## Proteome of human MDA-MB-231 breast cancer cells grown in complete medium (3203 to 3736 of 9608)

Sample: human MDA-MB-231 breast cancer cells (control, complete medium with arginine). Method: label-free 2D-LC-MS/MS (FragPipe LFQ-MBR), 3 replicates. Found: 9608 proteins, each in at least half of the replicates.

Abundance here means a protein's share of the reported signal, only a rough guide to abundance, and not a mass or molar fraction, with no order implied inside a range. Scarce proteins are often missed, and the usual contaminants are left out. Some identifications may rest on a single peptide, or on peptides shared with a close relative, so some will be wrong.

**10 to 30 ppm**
  AAGAB, Alpha- and gamma-adaptin-binding protein p34
  ABCB10, ATP-binding cassette sub-family B member 10, mitochondrial
  ABHD11, sn-1-specific diacylglycerol lipase ABHD11
  ABL2, Tyrosine-protein kinase ABL2
  ABRAXAS2, BRISC complex subunit Abraxas 2
  ACAD8, Isobutyryl-CoA dehydrogenase, mitochondrial
  ACADSB, Short/branched chain specific acyl-CoA dehydrogenase, mitochondrial
  ACSF3, Malonate--CoA ligase ACSF3, mitochondrial
  ADAM9, Disintegrin and metalloproteinase domain-containing protein 9
  ADD3, Gamma-adducin
  AGPAT5, 1-acyl-sn-glycerol-3-phosphate acyltransferase epsilon
  AKR1B10, Aldo-keto reductase family 1 member B10
  AKR1C3, Aldo-keto reductase family 1 member C3
  AKT1S1, Proline-rich AKT1 substrate 1
  ALG1, Chitobiosyldiphosphodolichol beta-mannosyltransferase
  ALG8, Dolichyl pyrophosphate Glc1Man9GlcNAc2 alpha-1,3-glucosyltransferase
  ALKBH5, RNA demethylase ALKBH5
  ANKFY1, Rabankyrin-5
  ANKRD28, Serine/threonine-protein phosphatase 6 regulatory ankyrin repeat subunit A
  ANKS1A, Ankyrin repeat and SAM domain-containing protein 1A
  ANLN, Anillin
  ANO6, Anoctamin-6
  AP1G2, AP-1 complex subunit gamma-like 2
  AP1S2, AP-1 complex subunit sigma-2
  APOOL, MICOS complex subunit MIC27
  APP, Amyloid-beta precursor protein
  ARFGAP2, ADP-ribosylation factor GTPase-activating protein 2
  ARFGAP3, ADP-ribosylation factor GTPase-activating protein 3
  ARHGAP5, Rho GTPase-activating protein 5
  ARIH1, E3 ubiquitin-protein ligase ARIH1
  ARIH2, E3 ubiquitin-protein ligase ARIH2
  ASCC3, Activating signal cointegrator 1 complex subunit 3
  ASF1A, Histone chaperone ASF1A
  ATP2B4, Plasma membrane calcium-transporting ATPase 4
  ATP5MK, ATP synthase F(0) complex subunit k, mitochondrial
  ATP6AP1, V-type proton ATPase subunit S1
  ATP6V0A1, V-type proton ATPase 116 kDa subunit a 1
  ATP6V0D1, V-type proton ATPase subunit d 1
  ATRIP, ATR-interacting protein
  AUP1, Lipid droplet-regulating VLDL assembly factor AUP1
  AURKA, Aurora kinase A
  BAZ1A, Bromodomain adjacent to zinc finger domain protein 1A
  BCL10, B-cell lymphoma/leukemia 10
  BDH1, D-beta-hydroxybutyrate dehydrogenase, mitochondrial
  BIRC6, Dual E2 ubiquitin-conjugating enzyme/E3 ubiquitin-protein ligase BIRC6
  BLOC1S2, Biogenesis of lysosome-related organelles complex 1 subunit 2
  BPNT2, Golgi-resident adenosine 3',5'-bisphosphate 3'-phosphatase
  BRD2, Bromodomain-containing protein 2
  BRMS1L, Breast cancer metastasis-suppressor 1-like protein
  BUD23, 18S rRNA (guanine-N(7))-methyltransferase
  C15orf40, UPF0235 protein C15orf40
  C1D, Nuclear nucleic acid-binding protein C1D
  CA2, Carbonic anhydrase 2
  CARD19, Caspase recruitment domain-containing protein 19
  CASP7, Caspase-7
  CBL, E3 ubiquitin-protein ligase CBL
  CC2D1A, Coiled-coil and C2 domain-containing protein 1A
  CCDC88A, Girdin
  CCDC9, Coiled-coil domain-containing protein 9
  CCDC9B, Coiled-coil domain-containing protein 9B
  CD274, Programmed cell death 1 ligand 1
  CD82, CD82 antigen
  CD99L2, CD99 antigen-like protein 2
  CDC123, Translation initiation factor eIF2 assembly protein
  CDC23, Cell division cycle protein 23 homolog
  CDC26, Anaphase-promoting complex subunit CDC26
  CDC42BPA, Serine/threonine-protein kinase MRCK alpha
  CDC42EP4, Cdc42 effector protein 4
  CDIPT, CDP-diacylglycerol--inositol 3-phosphatidyltransferase
  CEP170B, Centrosomal protein of 170 kDa protein B
  CEP41, Centrosomal protein of 41 kDa
  CFAP298, Cilia- and flagella-associated protein 298
  CHAMP1, Chromosome alignment-maintaining phosphoprotein 1
  CHD1, Chromodomain-helicase-DNA-binding protein 1
  CHD1L, Chromodomain-helicase-DNA-binding protein 1-like
  CHUK, Inhibitor of nuclear factor kappa-B kinase subunit alpha
  CHURC1, Protein Churchill
  CKB, Creatine kinase B-type
  CLPTM1L, Lipid scramblase CLPTM1L
  CMTM6, CKLF-like MARVEL transmembrane domain-containing protein 6
  CNOT10, CCR4-NOT transcription complex subunit 10
  CNOT2, CCR4-NOT transcription complex subunit 2
  COG2, Conserved oligomeric Golgi complex subunit 2
  COG5, Conserved oligomeric Golgi complex subunit 5
  COQ9, Ubiquinone biosynthesis protein COQ9, mitochondrial
  COX19, Cytochrome c oxidase assembly protein COX19
  CPT2, Carnitine O-palmitoyltransferase 2, mitochondrial
  CRAT, Carnitine O-acetyltransferase
  CSPP1, Centrosome and spindle pole-associated protein 1
  CST3, Cystatin-C
  CTAGE1, cTAGE family member 2
  CTCF, Transcriptional repressor CTCF
  CTNNAL1, Alpha-catulin
  CTSC, Dipeptidyl peptidase 1
  CUX1, Homeobox protein cut-like 1
  CWC22, Pre-mRNA-splicing factor CWC22 homolog
  DAGLB, Diacylglycerol lipase-beta
  DCTN5, Dynactin subunit 5
  DCTN6, Dynactin subunit 6
  DCTPP1, dCTP pyrophosphatase 1
  DDI2, Protein DDI1 homolog 2
  DDX31, ATP-dependent DNA helicase DDX31
  DDX41, Probable ATP-dependent RNA helicase DDX41
  DDX49, Probable ATP-dependent RNA helicase DDX49
  DDX51, ATP-dependent RNA helicase DDX51
  DENND10, DENN domain-containing protein 10
  DGUOK, Deoxyguanosine kinase, mitochondrial
  DHODH, Dihydroorotate dehydrogenase (quinone), mitochondrial
  DHRS7, Dehydrogenase/reductase SDR family member 7
  DIAPH3, Protein diaphanous homolog 3
  DIDO1, Death-inducer obliterator 1
  DIP2B, Disco-interacting protein 2 homolog B
  DIS3L2, DIS3-like exonuclease 2
  DNAJC2, DnaJ homolog subfamily C member 2
  DOCK1, Dedicator of cytokinesis protein 1
  DOHH, Deoxyhypusine hydroxylase
  DOP1B, Protein DOP1B
  DPF2, Zinc finger protein ubi-d4
  DSP, Desmoplakin
  DUS3L, tRNA-dihydrouridine(47) synthase [NAD(P)(+)]-like
  DVL2, Segment polarity protein dishevelled homolog DVL-2
  EARS2, Nondiscriminating glutamyl-tRNA synthetase EARS2, mitochondrial
  ECSIT, Evolutionarily conserved signaling intermediate in Toll pathway, mitochondrial
  EGLN1, Egl nine homolog 1
  EHBP1L1, EH domain-binding protein 1-like protein 1
  EIF2D, Eukaryotic translation initiation factor 2D
  EIF5A2, Eukaryotic translation initiation factor 5A-2
  ELOA, Elongin-A
  ELP2, Elongator complex protein 2
  EMC3, ER membrane protein complex subunit 3
  EMC4, ER membrane protein complex subunit 4
  ENST00000218789.5
  ENST00000242210.7
  ENST00000250379.8
  ENST00000262477.6
  ENST00000264448.6
  ENST00000277895.5
  ENST00000300150.7
  ENST00000301725.7
  ENST00000307768.4
  ENST00000317350.4
  ENST00000323786.5
  ENST00000329286.6
  ENST00000344035.6
  ENST00000354329.4
  ENST00000354487.3
  ENST00000355827.4
  ENST00000357672.3
  ENST00000361265.4
  ENST00000368232.4
  ENST00000369066.3
  ENST00000369135.4
  ENST00000389467.3
  ENST00000394058.1
  ENST00000399696.1
  ENST00000406403.1
  ENST00000409538.1
  ENST00000414423.2
  ENST00000421587.2
  ENST00000437922.1
  ENST00000442406.1
  ENST00000453700.3
  ENST00000455584.2
  ENST00000510187.1
  ENST00000535882.1
  ENST00000541629.1
  ENST00000541771.1
  ENST00000568454.1
  ENST00000602390.1
  EPG5, Ectopic P granules protein 5 homolog
  EPHB2, Ephrin type-B receptor 2
  EPS15, Epidermal growth factor receptor substrate 15
  EPS8, Epidermal growth factor receptor kinase substrate 8
  ERAL1, GTPase Era, mitochondrial
  ERCC2, General transcription and DNA repair factor IIH helicase subunit XPD
  ERCC3, General transcription and DNA repair factor IIH helicase/translocase subunit XPB
  ERI1, 3'-5' exoribonuclease 1
  ETS1, Protein C-ets-1
  EVL, Ena/VASP-like protein
  EXOC2, Exocyst complex component 2
  EXOC8, Exocyst complex component 8
  FADS3, Fatty acid desaturase 3
  FASTKD2, FAST kinase domain-containing protein 2, mitochondrial
  FCF1, rRNA-processing protein FCF1 homolog
  FDXR, NADPH:adrenodoxin oxidoreductase, mitochondrial
  FERMT1, Fermitin family homolog 1
  FKBP9, Peptidyl-prolyl cis-trans isomerase FKBP9
  FOXRED1, FAD-dependent oxidoreductase domain-containing protein 1
  FRG1, Protein FRG1
  FRYL, Protein furry homolog-like
  FTO, Alpha-ketoglutarate-dependent dioxygenase FTO
  FZD8, Frizzled-8
  GALNT7, N-acetylgalactosaminyltransferase 7
  GATAD1, GATA zinc finger domain-containing protein 1
  GCC2, GRIP and coiled-coil domain-containing protein 2
  GCFC2, Intron Large complex component GCFC2
  GEMIN6, Gem-associated protein 6
  GFM2, Ribosome-releasing factor 2, mitochondrial
  GNB1L, Guanine nucleotide-binding protein subunit beta-like protein 1
  GNL1, Guanine nucleotide-binding protein-like 1
  GNL3L, Guanine nucleotide-binding protein-like 3-like protein
  GNPAT, Dihydroxyacetone phosphate acyltransferase
  GNPDA2, Glucosamine-6-phosphate deaminase 2
  GPAA1, GPI-anchor transamidase component GPAA1
  GPATCH8, G patch domain-containing protein 8
  GPN1, GPN-loop GTPase 1
  GPX8, Probable glutathione peroxidase 8
  GRK2, Beta-adrenergic receptor kinase 1
  GRPEL2, GrpE protein homolog 2, mitochondrial
  GSK3A, Glycogen synthase kinase-3 alpha
  GTF2H2, General transcription factor IIH subunit 2
  GTF2H3, General transcription factor IIH subunit 3
  GUF1, Translation factor GUF1, mitochondrial
  HACL1, 2-hydroxyacyl-CoA lyase 1
  HAUS5, HAUS augmin-like complex subunit 5
  HDHD3, Haloacid dehalogenase-like hydrolase domain-containing protein 3
  HEXA, Beta-hexosaminidase subunit alpha
  HIF1AN, Hypoxia-inducible factor 1-alpha inhibitor
  HOOK3, Protein Hook homolog 3
  HSDL1, Inactive hydroxysteroid dehydrogenase-like protein 1
  HTATIP2, Protein HTATIP2
  HTRA2, Serine protease HTRA2, mitochondrial
  IFI35, Interferon-induced 35 kDa protein
  IFIT2, Interferon-induced protein with tetratricopeptide repeats 2
  IFIT5, Interferon-induced protein with tetratricopeptide repeats 5
  IGBP1, Immunoglobulin-binding protein 1
  IMP3, U3 small nucleolar ribonucleoprotein protein IMP3
  INPPL1, Phosphatidylinositol 3,4,5-trisphosphate 5-phosphatase 2
  INTS5, Integrator complex subunit 5
  INTS7, Integrator complex subunit 7
  ITCH, E3 ubiquitin-protein ligase Itchy homolog
  ITGAV, Integrin alpha-V
  ITPRID2, Protein ITPRID2
  JUN, Transcription factor Jun
  JUND, Transcription factor JunD
  KIF14, Kinesin-like protein KIF14
  KIF15, Kinesin-like protein KIF15
  KIF21A, Kinesin-like protein KIF21A
  KIF23, Kinesin-like protein KIF23
  KNSTRN, Small kinetochore-associated protein
  KYAT1, Kynurenine--oxoglutarate transaminase 1
  LAGE3, EKC/KEOPS complex subunit LAGE3
  LAMTOR1, Ragulator complex protein LAMTOR1
  LENG1, Leukocyte receptor cluster member 1
  LENG8, Leukocyte receptor cluster member 8
  LEO1, RNA polymerase-associated protein LEO1
  LIG1, DNA ligase 1
  LIMD1, LIM domain-containing protein 1
  LMCD1, LIM and cysteine-rich domains protein 1
  LMF2, Lipase maturation factor 2
  LOXL2, Lysyl oxidase homolog 2
  LRCH1, Leucine-rich repeat and calponin homology domain-containing protein 1
  LRRC8A, Volume-regulated anion channel subunit LRRC8A
  LRSAM1, E3 ubiquitin-protein ligase LRSAM1
  LYRM7, Complex III assembly factor LYRM7
  MAN1B1, Endoplasmic reticulum mannosyl-oligosaccharide 1,2-alpha-mannosidase
  MAP4K4, Mitogen-activated protein kinase kinase kinase kinase 4
  MAPK8, Mitogen-activated protein kinase 8
  MAPK9, Mitogen-activated protein kinase 9
  MAPRE2, Microtubule-associated protein RP/EB family member 2
  MAPRE3, Microtubule-associated protein RP/EB family member 3
  MBD3, Methyl-CpG-binding domain protein 3
  MED17, Mediator of RNA polymerase II transcription subunit 17
  MED20, Mediator of RNA polymerase II transcription subunit 20
  MET, Hepatocyte growth factor receptor
  MFHAS1, Malignant fibrous histiocytoma-amplified sequence 1
  MFN2, Mitofusin-2
  Mgu, Uroporphyrinogen-III synthase
  MIEN1, Migration and invasion enhancer 1
  MKRN2, E3 ubiquitin-protein ligase makorin-2
  MLKL, Mixed lineage kinase domain-like protein
  MMTAG2, Multiple myeloma tumor-associated protein 2
  MPI, Mannose-6-phosphate isomerase
  MRI1, Methylthioribose-1-phosphate isomerase
  MRPL10, Large ribosomal subunit protein uL10m
  MRPL20, Large ribosomal subunit protein bL20m
  MRPL42, Large ribosomal subunit protein mL42
  MRPL44, Large ribosomal subunit protein mL44
  MRPL54, Large ribosomal subunit protein mL54
  MRPS14, Small ribosomal subunit protein uS14m
  MRPS24, Small ribosomal subunit protein uS3m
  MT1E, Metallothionein-1E
  MTCH1, Mitochondrial carrier homolog 1
  MTIF2, Translation initiation factor IF-2, mitochondrial
  MTMR12, Myotubularin-related protein 12
  MTRR, Methionine synthase reductase
  MTX3, Metaxin-3
  MVB12A, Multivesicular body subunit 12A
  MXRA7, Matrix-remodeling-associated protein 7
  MYADM, Myeloid-associated differentiation marker
  MYD88, Myeloid differentiation primary response protein MyD88
  NAA20, N-alpha-acetyltransferase 20
  NAA35, N-alpha-acetyltransferase 35, NatC auxiliary subunit
  NADK2, NAD kinase 2, mitochondrial
  NAPRT, Nicotinate phosphoribosyltransferase
  NBN, Nibrin
  NCDN, Neurochondrin
  NCK1, SH2/SH3 adapter protein NCK1
  NCS1, Neuronal calcium sensor 1
  NDUFAF3, NADH dehydrogenase [ubiquinone] 1 alpha subcomplex assembly factor 3
  NFYC, Nuclear transcription factor Y subunit gamma
  NMI, N-myc-interactor
  NOB1, RNA-binding protein NOB1
  NOL9, Polynucleotide 5'-hydroxyl-kinase NOL9
  NOS1AP, Carboxyl-terminal PDZ ligand of neuronal nitric oxide synthase protein
  NOSIP, Nitric oxide synthase-interacting protein
  NR2F2, COUP transcription factor 2
  NR3C1, Glucocorticoid receptor
  NRBF2, Nuclear receptor-binding factor 2
  NSUN6, tRNA (cytosine(72)-C(5))-methyltransferase NSUN6
  NUDCD3, NudC domain-containing protein 3
  NUDT16L1, Tudor-interacting repair regulator protein
  NUDT3, Diphosphoinositol polyphosphate phosphohydrolase 1
  NUDT9, ADP-ribose pyrophosphatase, mitochondrial
  NXT2, NTF2-related export protein 2
  OCRL, Inositol polyphosphate 5-phosphatase OCRL
  ODR4, Protein odr-4 homolog
  ORC2, Origin recognition complex subunit 2
  ORC4, Origin recognition complex subunit 4
  OSBPL9, Oxysterol-binding protein-related protein 9
  P4HA2, Prolyl 4-hydroxylase subunit alpha-2
  PAK1IP1, p21-activated protein kinase-interacting protein 1
  PAK4, Serine/threonine-protein kinase PAK 4
  PANK4, 4'-phosphopantetheine phosphatase
  PBRM1, Protein polybromo-1
  PDIA5, Protein disulfide-isomerase A5
  PDXP, Chronophin
  PDZD8, PDZ domain-containing protein 8
  PHAX, Phosphorylated adapter RNA export protein
  PHF2, Lysine-specific demethylase PHF2
  PHF3, PHD finger protein 3
  PHLDB1, Pleckstrin homology-like domain family B member 1
  PIK3R4, Phosphoinositide 3-kinase regulatory subunit 4
  PKN1, Serine/threonine-protein kinase N1
  PKP2, Plakophilin-2
  PLAU, Urokinase-type plasminogen activator
  PLK2, Serine/threonine-protein kinase PLK2
  PLSCR1, Phospholipid scramblase 1
  PLXNA1, Plexin-A1
  POGLUT1, Protein O-glucosyltransferase 1
  POGZ, Pogo transposable element with ZNF domain
  POLD1, DNA polymerase delta catalytic subunit
  POLD2, DNA polymerase delta subunit 2
  POLR1B, DNA-directed RNA polymerase I subunit RPA2
  POLR2G, DNA-directed RNA polymerase II subunit RPB7
  POLRMT, DNA-directed RNA polymerase, mitochondrial
  POU2F1, POU domain, class 2, transcription factor 1
  PPHLN1, Periphilin-1
  PPIG, Peptidyl-prolyl cis-trans isomerase G
  PPP3CB, Serine/threonine-protein phosphatase 2B catalytic subunit beta isoform
  PPP4R3A, Serine/threonine-protein phosphatase 4 regulatory subunit 3A
  PPP6R2, Serine/threonine-protein phosphatase 6 regulatory subunit 2
  PRAF2, PRA1 family protein 2
  PRCC, Proline-rich protein PRCC
  PRIM1, DNA primase small subunit
  PRKCE, Protein kinase C epsilon type
  PRMT7, Protein arginine N-methyltransferase 7
  PRTFDC1, Phosphoribosyltransferase domain-containing protein 1
  PTDSS1, Phosphatidylserine synthase 1
  PTGES, Prostaglandin E synthase
  PTGR2, Prostaglandin reductase 2
  PTPN14, Tyrosine-protein phosphatase non-receptor type 14
  PTPRJ, Receptor-type tyrosine-protein phosphatase eta
  PUDP, Pseudouridine-5'-phosphatase
  PUM2, Pumilio homolog 2
  PXDN, Peroxidasin homolog
  QSOX1, Sulfhydryl oxidase 1
  RAB11FIP5, Rab11 family-interacting protein 5
  RAB23, Ras-related protein Rab-23
  RAB43, Ras-related protein Rab-43
  RABGAP1L, Rab GTPase-activating protein 1-like
  RABGGTB, Geranylgeranyl transferase type-2 subunit beta
  RACGAP1, Rac GTPase-activating protein 1
  RAD1, Cell cycle checkpoint protein RAD1
  RAD51D, DNA repair protein RAD51 homolog 4
  RASA1, Ras GTPase-activating protein 1
  RBBP5, Retinoblastoma-binding protein 5
  RBFOX2, RNA binding protein fox-1 homolog 2
  RBM15, RNA-binding protein 15
  RBM3, RNA-binding protein 3
  RBM33, RNA-binding protein 33
  RBM7, RNA-binding protein 7
  REPS1, RalBP1-associated Eps domain-containing protein 1
  REPS2, RalBP1-associated Eps domain-containing protein 2
  RETREG3, Reticulophagy regulator 3
  RETSAT, All-trans-retinol 13,14-reductase
  RHOC, Rho-related GTP-binding protein RhoC
  RIOK1, Serine/threonine-protein kinase RIO1
  RNASEH2C, Ribonuclease H2 subunit C
  RND3, Rho-related GTP-binding protein RhoE
  RNGTT, mRNA-capping enzyme
  RP2, Protein XRP2
  RPAIN, RPA-interacting protein
  RPE, Ribulose-phosphate 3-epimerase
  RPRD1A, Regulation of nuclear pre-mRNA domain-containing protein 1A
  RPRD2, Regulation of nuclear pre-mRNA domain-containing protein 2
  RPS6KA2, Ribosomal protein S6 kinase alpha-2
  RPS6KA4, Ribosomal protein S6 kinase alpha-4
  RPTOR, Regulatory-associated protein of mTOR
  RPUSD2, Pseudouridylate synthase RPUSD2
  RSRC2, Arginine/serine-rich coiled-coil protein 2
  RTN4IP1, NAD(P)H oxidoreductase RTN4IP1, mitochondrial
  RUSF1, RUS family member 1
  RWDD1, RWD domain-containing protein 1
  S100P, Protein S100-P
  SARS2, Serine--tRNA ligase, mitochondrial
  SCML2, Sex comb on midleg-like protein 2
  SEMA4B, Semaphorin-4B
  SERINC1, Serine incorporator 1
  SFXN4, Sideroflexin-4
  SH3RF3, E3 ubiquitin-protein ligase SH3RF3
  SHROOM3, Protein Shroom3
  SIL1, Nucleotide exchange factor SIL1
  SIN3B, Paired amphipathic helix protein Sin3b
  SLBP, Histone RNA hairpin-binding protein
  SLC25A20, Mitochondrial carnitine/acylcarnitine carrier protein
  SLC35F6, Solute carrier family 35 member F6
  SLC43A3, Equilibrative nucleobase transporter 1
  SLX9, Ribosome biogenesis protein SLX9 homolog
  SMAD4, Mothers against decapentaplegic homolog 4
  SMARCA2, SWI/SNF-related matrix-associated actin-dependent regulator of chromatin subfamily A member 2
  SMC5, Structural maintenance of chromosomes protein 5
  SMC6, Structural maintenance of chromosomes protein 6
  SMN1, Survival motor neuron protein
  SMPD4, Sphingomyelin phosphodiesterase 4
  SMURF1, E3 ubiquitin-protein ligase SMURF1
  SNAPIN, SNARE-associated protein Snapin
  SNX27, Sorting nexin-27
  SNX4, Sorting nexin-4
  SOAT1, Sterol O-acyltransferase 1
  SOWAHC, Ankyrin repeat domain-containing protein SOWAHC
  SPAG5, Sperm-associated antigen 5
  SPRYD4, SPRY domain-containing protein 4
  SPTBN2, Spectrin beta chain, non-erythrocytic 2
  SPTLC2, Serine palmitoyltransferase 2
  SRBD1, S1 RNA-binding domain-containing protein 1
  SREK1IP1, Protein SREK1IP1
  SRPK2, SRSF protein kinase 2
  SRSF4, Serine/arginine-rich splicing factor 4
  STAT5B, Signal transducer and activator of transcription 5B
  STAT6, Signal transducer and activator of transcription 6
  STK25, Serine/threonine-protein kinase 25
  STK38, Serine/threonine-protein kinase 38
  STRIP1, Striatin-interacting protein 1
  STX6, Syntaxin-6
  STXBP2, Syntaxin-binding protein 2
  STXBP3, Syntaxin-binding protein 3
  SUZ12, Polycomb protein SUZ12
  TAGLN, Transgelin
  TANGO2, Transport and Golgi organization protein 2 homolog
  TASOR, Protein TASOR
  TBC1D10B, TBC1 domain family member 10B
  TBC1D2, TBC1 domain family member 2A
  TBC1D23, TBC1 domain family member 23
  TBC1D5, TBC1 domain family member 5
  TBCC, Tubulin-specific chaperone C
  TCEA2, Transcription elongation factor A protein 2
  TEAD1, Transcriptional enhancer factor TEF-1
  TFB2M, Dimethyladenosine transferase 2, mitochondrial
  TFIP11, Tuftelin-interacting protein 11
  TIMM13, Mitochondrial import inner membrane translocase subunit Tim13
  TIMM17B, Mitochondrial import inner membrane translocase subunit Tim17-B
  TIMM29, Mitochondrial import inner membrane translocase subunit Tim29
  TLE1, Transducin-like enhancer protein 1
  TLR3, Toll-like receptor 3
  TMEM106B, Transmembrane protein 106B
  TMEM230, Transmembrane protein 230
  TMEM263, Transmembrane protein 263
  TMEM64, Transmembrane protein 64
  TMEM70, Transmembrane protein 70, mitochondrial
  TMF1, TATA element modulatory factor
  TNFAIP2, Tumor necrosis factor alpha-induced protein 2
  TNIP1, TNFAIP3-interacting protein 1
  TOE1, Target of EGR1 protein 1
  TOM1, Target of Myb1 membrane trafficking protein
  TOMM22, Mitochondrial import receptor subunit TOM22 homolog
  TOR1A, Torsin-1A
  TOX4, TOX high mobility group box family member 4
  TRAF1, TNF receptor-associated factor 1
  TRAPPC12, Trafficking protein particle complex subunit 12
  TRAPPC4, Trafficking protein particle complex subunit 4
  TRAPPC6B, Trafficking protein particle complex subunit 6B
  TRIM33, E3 ubiquitin-protein ligase TRIM33
  TRIM56, E3 ubiquitin-protein ligase TRIM56
  TRIP11, Thyroid receptor-interacting protein 11
  TRIP12, E3 ubiquitin-protein ligase TRIP12
  TRMT1, tRNA (guanine(26)-N(2))-dimethyltransferase
  TSR2, Pre-rRNA-processing protein TSR2 homolog
  TSSC4, U5 small nuclear ribonucleoprotein TSSC4
  TTI1, TELO2-interacting protein 1 homolog
  UAP1L1, UDP-N-acetylhexosamine pyrophosphorylase-like protein 1
  UBE2T, Ubiquitin-conjugating enzyme E2 T
  UBE4A, Ubiquitin conjugation factor E4 A
  UBE4B, Ubiquitin conjugation factor E4 B
  UBIAD1, UbiA prenyltransferase domain-containing protein 1
  UBR5, E3 ubiquitin-protein ligase UBR5
  UFSP2, Ufm1-specific protease 2
  UPP1, Uridine phosphorylase 1
  UQCC2, Ubiquinol-cytochrome c reductase complex assembly factor 2
  URB1, Nucleolar pre-ribosomal-associated protein 1
  URB2, Unhealthy ribosome biogenesis protein 2 homolog
  USP16, Ubiquitin carboxyl-terminal hydrolase 16
  USP20, Ubiquitin carboxyl-terminal hydrolase 20
  USP47, Ubiquitin carboxyl-terminal hydrolase 47
  USP8, Ubiquitin carboxyl-terminal hydrolase 8
  UXS1, UDP-glucuronic acid decarboxylase 1
  VAV2, Guanine nucleotide exchange factor VAV2
  VIRMA, Protein virilizer homolog
  VPS13A, Intermembrane lipid transfer protein VPS13A
  VPS36, Vacuolar protein-sorting-associated protein 36
  VPS51, Vacuolar protein sorting-associated protein 51 homolog
  VPS53, Vacuolar protein sorting-associated protein 53 homolog
  WARS2, Tryptophan--tRNA ligase, mitochondrial
  WASHC4, WASH complex subunit 4
  WDFY1, WD repeat and FYVE domain-containing protein 1
  WDR19, WD repeat-containing protein 19
  WDR33, pre-mRNA 3' end processing protein WDR33
  WDR45B, WD repeat domain phosphoinositide-interacting protein 3
  WDR48, WD repeat-containing protein 48
  WDR89, WD repeat-containing protein 89
  WFS1, Wolframin
  XRCC1, DNA repair protein XRCC1
  YES1, Tyrosine-protein kinase Yes
  YIF1B, Protein YIF1B
  YTHDC2, 3'-5' RNA helicase YTHDC2
  ZC3H13, Zinc finger CCCH domain-containing protein 13
  ZC3HC1, Zinc finger C3HC-type protein 1
  ZMYND8, MYND-type zinc finger-containing chromatin reader ZMYND8
  ZNF22, Zinc finger protein 22
  ZNF326, DBIRD complex subunit ZNF326
  ZNF512, Zinc finger protein 512
  ZNF593, Zinc finger protein 593
  ZNF638, Zinc finger protein 638
  ZNF706, Zinc finger protein 706